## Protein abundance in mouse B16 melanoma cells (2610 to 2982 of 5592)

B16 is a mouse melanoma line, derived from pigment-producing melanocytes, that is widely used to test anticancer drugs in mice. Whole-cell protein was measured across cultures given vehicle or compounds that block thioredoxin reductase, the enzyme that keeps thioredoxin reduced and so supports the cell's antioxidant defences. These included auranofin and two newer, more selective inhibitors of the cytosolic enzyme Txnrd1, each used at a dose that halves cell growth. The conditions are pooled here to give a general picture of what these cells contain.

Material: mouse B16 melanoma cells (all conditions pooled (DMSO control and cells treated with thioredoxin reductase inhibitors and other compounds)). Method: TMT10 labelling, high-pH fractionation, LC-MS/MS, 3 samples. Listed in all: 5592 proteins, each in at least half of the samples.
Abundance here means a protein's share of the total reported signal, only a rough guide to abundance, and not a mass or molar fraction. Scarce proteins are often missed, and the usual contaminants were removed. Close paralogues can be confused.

rank	gene	amount (ppm)
2610	Uap1	99
2611	Txnrd3	99
2612	Gatad2b	99
2613	Gpt2	99
2614	Setd7	99
2615	Ppie	99
2616	Edem3	99
2617	Tha1	99
2618	Mrpl17	99
2619	Erlec1	99
2620	Ralbp1	99
2621	Ddx24	99
2622	Gcdh	99
2623	Pts	99
2624	Rimoc1	98
2625	Ak1	98
2626	Ablim1	98
2627	Mtmr3	98
2628	Rnf123	98
2629	Slc45a2	98
2630	Tmod1	98
2631	Lsm4	98
2632	Luc7l	98
2633	Rab31	98
2634	Camk2g	98
2635	Ptar1	98
2636	Epdr1	98
2637	Pih1d1	98
2638	Nfu1	98
2639	Amdhd2	98
2640	Ddi2	97
2641	Pdpk1	97
2642	Pcca	97
2643	Ints12	97
2644	Arhgap18	97
2645	Dr1	97
2646	Rplp1	97
2647	Chaf1a	97
2648	Flot2	97
2649	Tatdn1	97
2650	Ndufb3	97
2651	Smarcd1	97
2652	Anapc7	97
2653	Ythdf2	97
2654	Zcchc8	97
2655	Rps29	96
2656	Btf3l4	96
2657	Sephs1	96
2658	Safb2	96
2659	Carm1	96
2660	Mnat1	96
2661	Atox1	96
2662	Msi2	96
2663	Sik3	96
2664	Ciao1	96
2665	H2az2/H2az1	96
2666	Rpl37	96
2667	Cdk7	96
2668	Chuk	96
2669	Abcc1	96
2670	Cebpz	96
2671	Lamtor1	96
2672	Ppp2r5c	96
2673	Cdk12	96
2674	Rtf1	96
2675	Ddah1	96
2676	Bphl	96
2677	Serhl	96
2678	Tbce	96
2679	Cryab	95
2680	Txnl4a	95
2681	Rab5b	95
2682	Rhot2	95
2683	Sin3a	95
2684	Usp8	95
2685	Crocc	95
2686	Cyb5a	95
2687	Nme1	95
2688	Rnaseh2a	95
2689	Tmem33	95
2690	Commd9	95
2691	Trim56	95
2692	Armc10	95
2693	Myadm	95
2694	Ergic1	95
2695	Mrpl24	94
2696	Commd3	94
2697	Npepl1	94
2698	Ogfod1	94
2699	Stk39	94
2700	Rptor	94
2701	Dpf2	94
2702	Nol6	94
2703	Otud7b	94
2704	Ubl4a	94
2705	Ndufa12	94
2706	Ppp2r5e	94
2707	Snf8	94
2708	Anapc5	94
2709	Naga	93
2710	Prkca	93
2711	Coq9	93
2712	Ethe1	93
2713	Rbm4/Rbm4b	93
2714	Ift122	93
2715	Chtop	93
2716	Pelp1	93
2717	Zfyve16	93
2718	Recql5	93
2719	Rcor1	93
2720	Mios	93
2721	Sdf4	92
2722	Cirbp	92
2723	Ppp1r18	92
2724	Ddx54	92
2725	Rapgef4	92
2726	Phf6	92
2727	Nosip	92
2728	Arhgap30	92
2729	Prkaca	92
2730	Fam136a	92
2731	Parg	92
2732	Vma22	92
2733	Smpdl3a	92
2734	Ate1	92
2735	Wdhd1	92
2736	Rida	91
2737	Ipo13	91
2738	Neu1	91
2739	Scarb2	91
2740	Eloa	91
2741	Gm20431	91
2742	Atp5mg	91
2743	Trappc12	91
2744	Vps25	91
2745	Ppcs	91
2746	Ythdf1	91
2747	Trappc3	91
2748	Sec11a	91
2749	Cfap20	91
2750	Lmbrd2	91
2751	Acp6	91
2752	Ppwd1	91
2753	Arl6ip5	91
2754	Tor1b	91
2755	Elac2	91
2756	Igsf8	91
2757	Tbl1x	90
2758	Tmed9	90
2759	Sptlc1	90
2760	Hspb8	90
2761	Mrpl12	90
2762	Thoc3	90
2763	Cks1b	90
2764	Ddx50	90
2765	Nvl	90
2766	Alkbh5	90
2767	Ddx52	90
2768	Gpc1	90
2769	Purb	90
2770	Slc4a1ap	90
2771	Mvb12a	90
2772	Tma7	90
2773	Eif6	90
2774	Srsf11	90
2775	Patl1	90
2776	Mix23	89
2777	Smarcd2	89
2778	Wipf2	89
2779	Spag7	89
2780	Edc3	89
2781	Adam9	89
2782	Atp6v0a2	89
2783	Tomm5	89
2784	Cpt1a	89
2785	Rnps1	89
2786	Bcat1	89
2787	Rrp7a	89
2788	Aebp1	89
2789	Triobp	89
2790	Arpin	89
2791	Trappc13	89
2792	Use1	89
2793	Rps6kb1	89
2794	Ccdc43	89
2795	Ufm1	89
2796	Scaf1	89
2797	Tbk1	89
2798	Arsb	89
2799	Map7d1	89
2800	Ccz1	89
2801	Emc3	88
2802	Mettl13	88
2803	Rp2	88
2804	Irf2bp1	88
2805	Pus1	88
2806	Rras2	88
2807	Add1	88
2808	Pgm3	88
2809	Arhgap12	88
2810	Rnf121	88
2811	Lypla2	88
2812	Strn4	88
2813	Rictor	88
2814	Srsf4	88
2815	Atp6v1g1	88
2816	Npc1	88
2817	Ndufa2	88
2818	Apoe	87
2819	Ubxn7	87
2820	Pdcd6	87
2821	Armc1	87
2822	Galc	87
2823	Ccdc51	87
2824	Eif4e2	87
2825	Rock1	87
2826	Ergic3	87
2827	Cdc37l1	87
2828	Ndufaf7	87
2829	Pon2	87
2830	Hmmr	87
2831	Cbx8	87
2832	Cdkn2aip	87
2833	Pkn1	87
2834	Gdpd1	87
2835	Ncbp3	86
2836	Dlg1	86
2837	Ndufa6	86
2838	Vamp8	86
2839	Lyst	86
2840	Ap2s1	86
2841	Ppp1r37	86
2842	Gatd1	86
2843	Gpatch8	86
2844	Wasf1	86
2845	Kri1	86
2846	Acot13	86
2847	Mgat2	86
2848	Hpcal1	86
2849	Mcrip1	86
2850	Txndc9	86
2851	Eng	86
2852	Nol10	86
2853	Uckl1	85
2854	Rpf2	85
2855	Mmgt1	85
2856	Irgq	85
2857	Atp5me	85
2858	Bud31	85
2859	Inpp1	85
2860	Abhd4	85
2861	Tmem245	85
2862	C2cd2l	85
2863	Pon3	85
2864	Ica1	85
2865	Slu7	85
2866	Ythdc1	85
2867	Cadm1	85
2868	Dhx16	85
2869	Ewsr1	84
2870	Ppm1a	84
2871	Nup58	84
2872	Ift22	84
2873	Poglut2	84
2874	Pgap1	84
2875	Hs1bp3	84
2876	Ppp1cc	84
2877	Tp53bp1	84
2878	Hint2	84
2879	Nqo2	84
2880	Tex264	83
2881	Morf4l1	83
2882	Tbcel	83
2883	Atl1	83
2884	Nkrf	83
2885	Lhpp	83
2886	Sap30bp	83
2887	Wdr77	83
2888	Dimt1	83
2889	Ccn1	83
2890	Mrpl10	83
2891	Gosr1	83
2892	Dcaf1	83
2893	Ankrd28	83
2894	Ahsa2	83
2895	Cnnm4	83
2896	Tmem87b	82
2897	Ankhd1	82
2898	Atp5mk	82
2899	Rapgef2	82
2900	Agpat5	82
2901	Rrp1	82
2902	Bloc1s1	82
2903	Cnpy3	82
2904	Emc7	82
2905	Cisd2	82
2906	Mkln1	82
2907	Uck2	82
2908	Dnmt3a	82
2909	Urb1	82
2910	Emg1	82
2911	Yes1	82
2912	Csnk1d	82
2913	Rrp15	82
2914	Cnot4	82
2915	Kpna1	82
2916	Fhip2a	82
2917	Gng12	82
2918	P2rx4	82
2919	Heatr5b	82
2920	Nsa2	82
2921	Atp5mf	81
2922	Ints8	81
2923	Tigar	81
2924	Ttc4	81
2925	Ankmy2	81
2926	Abt1	81
2927	Sqle	81
2928	Ubr3	81
2929	Smap	81
2930	Mettl26	81
2931	Pbxip1	81
2932	Mgat4b	81
2933	Cyp39a1	81
2934	Gla	81
2935	Polr2g	81
2936	Poldip2	81
2937	Commd8	81
2938	Wdr33	81
2939	Pdcd4	81
2940	Mrpl20	81
2941	Obsl1	81
2942	Ghitm	81
2943	Atg4b	81
2944	Txndc17	80
2945	Nfxl1	80
2946	Acbd6	80
2947	Clcn7	80
2948	Palm	80
2949	Arhgap17	80
2950	Sdcbp	80
2951	Ap1s1	80
2952	Srek1	80
2953	Clns1a	80
2954	Exosc3	80
2955	Ahnak2	80
2956	Pfn2	80
2957	Trrap	79
2958	Riox2	79
2959	Gnpnat1	79
2960	Smarcb1	79
2961	Dcakd	79
2962	Ints14	79
2963	Fbxo22	79
2964	Skic2	79
2965	Cep55	79
2966	Znf598	79
2967	Rnf2	79
2968	Dip2c	79
2969	Becn1	79
2970	Rwdd4	79
2971	Rab24	79
2972	Diablo	79
2973	Sdhc	79
2974	Ltv1	79
2975	Polr1b	79
2976	Ndufa7	78
2977	Galnt7	78
2978	Rufy3	78
2979	Fuom	78
2980	Ints7	78
2981	Nkiras2	78
2982	Tubb2a/Tubb2b	78